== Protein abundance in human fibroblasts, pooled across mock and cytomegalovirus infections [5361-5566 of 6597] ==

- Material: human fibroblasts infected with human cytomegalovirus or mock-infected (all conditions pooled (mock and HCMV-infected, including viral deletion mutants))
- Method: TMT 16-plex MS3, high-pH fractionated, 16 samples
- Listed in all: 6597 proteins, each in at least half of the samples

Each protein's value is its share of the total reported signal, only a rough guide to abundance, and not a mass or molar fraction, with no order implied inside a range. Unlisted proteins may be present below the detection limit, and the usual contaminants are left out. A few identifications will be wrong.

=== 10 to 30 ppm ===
gene_name	accession	name	matched_species
ABCD1	P33897	ATP-binding cassette sub-family D member 1	Homo sapiens
ACOT8	O14734	Acyl-coenzyme A thioesterase 8	Homo sapiens
ADIRF	Q15847	Adipogenesis regulatory factor	Homo sapiens
ADM	P35318	Pro-adrenomedullin	Homo sapiens
ADSS1	Q8N142	Adenylosuccinate synthetase isozyme 1	Homo sapiens
AK5	Q9Y6K8	Adenylate kinase isoenzyme 5	Homo sapiens
ALKBH1	Q13686	Nucleic acid dioxygenase ALKBH1	Homo sapiens
ALKBH5	Q6P6C2	RNA demethylase ALKBH5	Homo sapiens
AMOTL2	Q9Y2J4	Angiomotin-like protein 2	Homo sapiens
ARL15	Q9NXU5	ADP-ribosylation factor-like protein 15	Homo sapiens
ARL5B	Q96KC2	ADP-ribosylation factor-like protein 5B	Homo sapiens
ARL6	Q9H0F7	ADP-ribosylation factor-like protein 6	Homo sapiens
ATM	Q13315	Serine-protein kinase ATM	Homo sapiens
ATN1	P54259	Atrophin-1	Homo sapiens
ATP9A	O75110	Probable phospholipid-transporting ATPase IIA	Homo sapiens
ATP9B	O43861	Probable phospholipid-transporting ATPase IIB	Homo sapiens
ATPAF2	Q8N5M1	ATP synthase mitochondrial F1 complex assembly factor 2	Homo sapiens
BCS1L	Q9Y276	Mitochondrial chaperone BCS1	Homo sapiens
BDH1	Q02338	D-beta-hydroxybutyrate dehydrogenase, mitochondrial	Homo sapiens
BICD1	Q96G01	Protein bicaudal D homolog 1	Homo sapiens
C19orf47	Q8N9M1	Uncharacterized protein C19orf47	Homo sapiens
C1GALT1	Q9NS00	Glycoprotein-N-acetylgalactosamine 3-beta-galactosyltransferase 1	Homo sapiens
C1GALT1C1	Q96EU7	C1GALT1-specific chaperone 1	Homo sapiens
CAMLG	P49069	Guided entry of tail-anchored proteins factor CAMLG	Homo sapiens
CCDC174	Q6PII3	Coiled-coil domain-containing protein 174	Homo sapiens
CCN2	P29279	CCN family member 2	Homo sapiens
CD320	Q9NPF0	CD320 antigen	Homo sapiens
CDK6	Q00534	Cyclin-dependent kinase 6	Homo sapiens
CDKN2AIPNL	Q96HQ2	CDKN2AIP N-terminal-like protein	Homo sapiens
CEND1	Q8N111	Cell cycle exit and neuronal differentiation protein 1	Homo sapiens
CENPV	Q7Z7K6	Centromere protein V	Homo sapiens
CHURC1	Q8WUH1	Protein Churchill	Homo sapiens
CINP	Q9BW66	Cyclin-dependent kinase 2-interacting protein	Homo sapiens
COQ3	Q9NZJ6	Ubiquinone biosynthesis O-methyltransferase, mitochondrial	Homo sapiens
COQ7	Q99807	NADPH-dependent 3-demethoxyubiquinone 3-hydroxylase, mitochondrial	Homo sapiens
COQ9	O75208	Ubiquinone biosynthesis protein COQ9, mitochondrial	Homo sapiens
CPAP	Q9HC77	Centrosomal P4.1-associated protein	Homo sapiens
CPS1	P31327	Carbamoyl-phosphate synthase [ammonia], mitochondrial	Homo sapiens
D2HGDH	Q8N465	D-2-hydroxyglutarate dehydrogenase, mitochondrial	Homo sapiens
DAGLB	Q8NCG7	Diacylglycerol lipase-beta	Homo sapiens
DCP2	Q8IU60	m7GpppN-mRNA hydrolase	Homo sapiens
DDX60	Q8IY21	Probable ATP-dependent RNA helicase DDX60	Homo sapiens
DENND3	A2RUS2	DENN domain-containing protein 3	Homo sapiens
DESI1	Q6ICB0	Desumoylating isopeptidase 1	Homo sapiens
DGCR8	Q8WYQ5	Microprocessor complex subunit DGCR8	Homo sapiens
DHFR	P00374	Dihydrofolate reductase	Homo sapiens
DOCK4	Q8N1I0	Dedicator of cytokinesis protein 4	Homo sapiens
DPH6	Q7L8W6	Diphthine--ammonia ligase	Homo sapiens
EEF2K	O00418	Eukaryotic elongation factor 2 kinase	Homo sapiens
EIF1AY	O14602	Eukaryotic translation initiation factor 1A, Y-chromosomal	Homo sapiens
ELP5	Q8TE02	Elongator complex protein 5	Homo sapiens
ERCC5	P28715	DNA excision repair protein ERCC-5	Homo sapiens
EXOG	Q9Y2C4	Nuclease EXOG, mitochondrial	Homo sapiens
EXTL2	Q9UBQ6	Exostosin-like 2	Homo sapiens
FAM177A1	Q8N128	Protein FAM177A1	Homo sapiens
FAM219B	Q5XKK7	Protein FAM219B	Homo sapiens
FAM76A	Q8TAV0	Protein FAM76A	Homo sapiens
FARS2	O95363	Phenylalanine--tRNA ligase, mitochondrial	Homo sapiens
FBXO2	Q9UK22	F-box only protein 2	Homo sapiens
FBXO4	Q9UKT5	F-box only protein 4	Homo sapiens
FOXP1	Q9H334	Forkhead box protein P1	Homo sapiens
FSTL1	Q12841	Follistatin-related protein 1	Homo sapiens
FUCA1	P04066	Tissue alpha-L-fucosidase	Homo sapiens
FZR1	Q9UM11	Fizzy-related protein homolog	Homo sapiens
GABPB1	Q06547	GA-binding protein subunit beta-1	Homo sapiens
GDAP1	Q8TB36	Ganglioside-induced differentiation-associated protein 1	Homo sapiens
GFPT2	O94808	Glutamine--fructose-6-phosphate aminotransferase [isomerizing] 2	Homo sapiens
GMEB2	Q9UKD1	Glucocorticoid modulatory element-binding protein 2	Homo sapiens
GPCPD1	Q9NPB8	Glycerophosphocholine phosphodiesterase GPCPD1	Homo sapiens
GPRIN1	Q7Z2K8	G protein-regulated inducer of neurite outgrowth 1	Homo sapiens
GTPBP10	A4D1E9	GTP-binding protein 10	Homo sapiens
H3-3A	P84243	Histone H3.3	Homo sapiens
HABP2	Q14520	Factor VII-activating protease	Homo sapiens
HAX1	O00165	HCLS1-associated protein X-1	Homo sapiens
HDAC3	O15379	Histone deacetylase 3	Homo sapiens
HDAC5	Q9UQL6	Histone deacetylase 5	Homo sapiens
HECA	Q9UBI9	Headcase protein homolog	Homo sapiens
IRF3	Q14653	Interferon regulatory factor 3	Homo sapiens
ITGA11	Q9UKX5	Integrin alpha-11	Homo sapiens
ITGA6	P23229	Integrin alpha-6	Homo sapiens
JAGN1	Q8N5M9	Protein jagunal homolog 1	Homo sapiens
KAT8	Q9H7Z6	Histone acetyltransferase KAT8	Homo sapiens
KCMF1	Q9P0J7	E3 ubiquitin-protein ligase KCMF1	Homo sapiens
KIAA2013	Q8IYS2	Uncharacterized protein KIAA2013	Homo sapiens
KIF21B	O75037	Kinesin-like protein KIF21B	Homo sapiens
KLHDC10	Q6PID8	Kelch domain-containing protein 10	Homo sapiens
LCOR	Q96JN0	Ligand-dependent corepressor	Homo sapiens
LIN9	Q5TKA1	Protein lin-9 homolog	Homo sapiens
LPGAT1	Q92604	Acyl-CoA:lysophosphatidylglycerol acyltransferase 1	Homo sapiens
LTO1	Q8WV07	Protein LTO1 homolog	Homo sapiens
MACO1	Q8N5G2	Macoilin	Homo sapiens
MANBAL	Q9NQG1	Protein MANBAL	Homo sapiens
MAPK8IP3	Q9UPT6	C-Jun-amino-terminal kinase-interacting protein 3	Homo sapiens
MARS2	Q96GW9	Methionine--tRNA ligase, mitochondrial	Homo sapiens
MAST2	Q6P0Q8	Microtubule-associated serine/threonine-protein kinase 2	Homo sapiens
MAU2	Q9Y6X3	MAU2 chromatid cohesion factor homolog	Homo sapiens
MBNL2	Q5VZF2	Muscleblind-like protein 2	Homo sapiens
MBOAT2	Q6ZWT7	Membrane-bound glycerophospholipid O-acyltransferase 2	Homo sapiens
MED30	Q96HR3	Mediator of RNA polymerase II transcription subunit 30	Homo sapiens
METTL26	Q96S19	Methyltransferase-like 26	Homo sapiens
MOCS3	O95396	Adenylyltransferase and sulfurtransferase MOCS3	Homo sapiens
MORC3	Q14149	MORC family CW-type zinc finger protein 3	Homo sapiens
MTG1	Q9BT17	Mitochondrial ribosome-associated GTPase 1	Homo sapiens
MTMR1	Q13613	Phosphatidylinositol-3-phosphate phosphatase MTMR1	Homo sapiens
MTMR14	Q8NCE2	Phosphatidylinositol-3,5-bisphosphate 3-phosphatase MTMR14	Homo sapiens
MTRES1	Q9P0P8	Mitochondrial transcription rescue factor 1	Homo sapiens
MYO9A	B2RTY4	Unconventional myosin-IXa	Homo sapiens
NCAPD3	P42695	Condensin-2 complex subunit D3	Homo sapiens
NDUFC1	O43677	NADH dehydrogenase [ubiquinone] 1 subunit C1, mitochondrial	Homo sapiens
NEB	P20929	Nebulin	Homo sapiens
NPAT	Q14207	Protein NPAT	Homo sapiens
NRBF2	Q96F24	Nuclear receptor-binding factor 2	Homo sapiens
NSL1	Q96IY1	Kinetochore-associated protein NSL1 homolog	Homo sapiens
ORC1	Q13415	Origin recognition complex subunit 1	Homo sapiens
OSBPL2	Q9H1P3	Oxysterol-binding protein-related protein 2	Homo sapiens
OXNAD1	Q96HP4	Oxidoreductase NAD-binding domain-containing protein 1	Homo sapiens
PAM	P19021	Peptidyl-glycine alpha-amidating monooxygenase	Homo sapiens
PANX1	Q96RD7	Pannexin-1	Homo sapiens
PAPPA	Q13219	Pappalysin-1	Homo sapiens
PBLD	P30039	Phenazine biosynthesis-like domain-containing protein	Homo sapiens
PGAP1	Q75T13	GPI inositol-deacylase	Homo sapiens
PHACTR4	Q8IZ21	Phosphatase and actin regulator 4	Homo sapiens
PHF21A	Q96BD5	PHD finger protein 21A	Homo sapiens
PI4K2B	Q8TCG2	Phosphatidylinositol 4-kinase type 2-beta	Homo sapiens
PIP5K1A	Q99755	Phosphatidylinositol 4-phosphate 5-kinase type-1 alpha	Homo sapiens
PIP5K1C	O60331	Phosphatidylinositol 4-phosphate 5-kinase type-1 gamma	Homo sapiens
PLEKHB2	Q96CS7	Pleckstrin homology domain-containing family B member 2	Homo sapiens
PLXNA1	Q9UIW2	Plexin-A1	Homo sapiens
PM20D2	Q8IYS1	Xaa-Arg dipeptidase	Homo sapiens
PPCDC	Q96CD2	Phosphopantothenoylcysteine decarboxylase	Homo sapiens
PRMT9	Q6P2P2	Protein arginine N-methyltransferase 9	Homo sapiens
PTGR3	Q8N4Q0	Prostaglandin reductase 3	Homo sapiens
PTP4A2	Q12974	Protein tyrosine phosphatase type IVA 2	Homo sapiens
PTPN13	Q12923	Tyrosine-protein phosphatase non-receptor type 13	Homo sapiens
PUS7L	Q9H0K6	Pseudouridylate synthase PUS7L	Homo sapiens
QSER1	Q2KHR3	Glutamine and serine-rich protein 1	Homo sapiens
R3HDM4	Q96D70	R3H domain-containing protein 4	Homo sapiens
RABGAP1L	Q5R372	Rab GTPase-activating protein 1-like	Homo sapiens
RAD9A	Q99638	Cell cycle checkpoint control protein RAD9A	Homo sapiens
RANGRF	Q9HD47	Ran guanine nucleotide release factor	Homo sapiens
RAPGEF6	Q8TEU7	Rap guanine nucleotide exchange factor 6	Homo sapiens
RASA4B	C9J798	Ras GTPase-activating protein 4B	Homo sapiens
RGCC	Q9H4X1	Regulator of cell cycle RGCC	Homo sapiens
RNF185	Q96GF1	E3 ubiquitin-protein ligase RNF185	Homo sapiens
SAMD8	Q96LT4	Sphingomyelin synthase-related protein 1	Homo sapiens
SCLT1	Q96NL6	Sodium channel and clathrin linker 1	Homo sapiens
SERGEF	Q9UGK8	Secretion-regulating guanine nucleotide exchange factor	Homo sapiens
SFSWAP	Q12872	Splicing factor, suppressor of white-apricot homolog	Homo sapiens
SFXN4	Q6P4A7	Sideroflexin-4	Homo sapiens
SH3BP4	Q9P0V3	SH3 domain-binding protein 4	Homo sapiens
SH3BP5L	Q7L8J4	SH3 domain-binding protein 5-like	Homo sapiens
SH3RF1	Q7Z6J0	E3 ubiquitin-protein ligase SH3RF1	Homo sapiens
SHARPIN	Q9H0F6	Sharpin	Homo sapiens
SHROOM2	Q13796	Protein Shroom2	Homo sapiens
SLC38A10	Q9HBR0	Solute carrier family 38 member 10	Homo sapiens
SLC39A10	Q9ULF5	Zinc transporter ZIP10	Homo sapiens
SLC7A5	Q01650	Large neutral amino acids transporter small subunit 1	Homo sapiens
SMARCD3	Q6STE5	SWI/SNF-related matrix-associated actin-dependent regulator of chromatin subfamily D member 3	Homo sapiens
SPNS1	Q9H2V7	Protein spinster homolog 1	Homo sapiens
SPTY2D1	Q68D10	Protein SPT2 homolog	Homo sapiens
STARD10	Q9Y365	START domain-containing protein 10	Homo sapiens
STX2	P32856	Syntaxin-2	Homo sapiens
STX8	Q9UNK0	Syntaxin-8	Homo sapiens
SUDS3	Q9H7L9	Sin3 histone deacetylase corepressor complex component SDS3	Homo sapiens
SYNJ2BP	P57105	Synaptojanin-2-binding protein	Homo sapiens
SYNPO2	Q9UMS6	Synaptopodin-2	Homo sapiens
TAF1	P21675	Transcription initiation factor TFIID subunit 1	Homo sapiens
TAF5	Q15542	Transcription initiation factor TFIID subunit 5	Homo sapiens
TDRP	Q86YL5	Testis development-related protein	Homo sapiens
TEX15	Q9BXT5	Testis-expressed protein 15	Homo sapiens
TFE3	P19532	Transcription factor E3	Homo sapiens
THAP12	O43422	52 kDa repressor of the inhibitor of the protein kinase	Homo sapiens
THBS4	P35443	Thrombospondin-4	Homo sapiens
THG1L	Q9NWX6	Probable tRNA(His) guanylyltransferase	Homo sapiens
THTPA	Q9BU02	Thiamine-triphosphatase	Homo sapiens
TIMM17A	Q99595	Mitochondrial import inner membrane translocase subunit Tim17-A	Homo sapiens
TMEM30A	Q9NV96	Cell cycle control protein 50A	Homo sapiens
TMLHE	Q9NVH6	Trimethyllysine dioxygenase, mitochondrial	Homo sapiens
TMX4	Q9H1E5	Thioredoxin-related transmembrane protein 4	Homo sapiens
TNIP1	Q15025	TNFAIP3-interacting protein 1	Homo sapiens
TRADD	Q15628	Tumor necrosis factor receptor type 1-associated DEATH domain protein	Homo sapiens
TRIM27	P14373	Zinc finger protein RFP	Homo sapiens
TRMT61B	Q9BVS5	tRNA (adenine(58)-N(1))-methyltransferase, mitochondrial	Homo sapiens
TTF1	Q15361	Transcription termination factor 1	Homo sapiens
TYW3	Q6IPR3	tRNA wybutosine-synthesizing protein 3 homolog	Homo sapiens
UBE2L6	O14933	Ubiquitin/ISG15-conjugating enzyme E2 L6	Homo sapiens
UL146	F5HBX1	Chemokine vCXCL1	Human cytomegalovirus
UL30	F5HGC2	Uncharacterized protein UL30	Human cytomegalovirus
US11	Q6SVZ5	Membrane glycoprotein US11	Human cytomegalovirus
US6	Q6SW00	Unique short US6 glycoprotein	Human cytomegalovirus
VARS2	Q5ST30	Valine--tRNA ligase, mitochondrial	Homo sapiens
VAT1L	Q9HCJ6	Synaptic vesicle membrane protein VAT-1 homolog-like	Homo sapiens
WDR41	Q9HAD4	WD repeat-containing protein 41	Homo sapiens
WDR59	Q6PJI9	GATOR2 complex protein WDR59	Homo sapiens
WWP1	Q9H0M0	NEDD4-like E3 ubiquitin-protein ligase WWP1	Homo sapiens
YIPF4	Q9BSR8	Protein YIPF4	Homo sapiens
ZC3H12A	Q5D1E8	Endoribonuclease ZC3H12A	Homo sapiens
ZCCHC24	Q8N2G6	Zinc finger CCHC domain-containing protein 24	Homo sapiens
ZFAND3	Q9H8U3	AN1-type zinc finger protein 3	Homo sapiens
ZFYVE21	Q9BQ24	Zinc finger FYVE domain-containing protein 21	Homo sapiens
ZFYVE26	Q68DK2	Zinc finger FYVE domain-containing protein 26	Homo sapiens
ZNF131	P52739	Zinc finger protein 131	Homo sapiens
ZNF143	P52747	Zinc finger protein 143	Homo sapiens
ZNF384	Q8TF68	Zinc finger protein 384	Homo sapiens
ZNF593	O00488	Zinc finger protein 593	Homo sapiens
ZNHIT3	Q15649	Zinc finger HIT domain-containing protein 3	Homo sapiens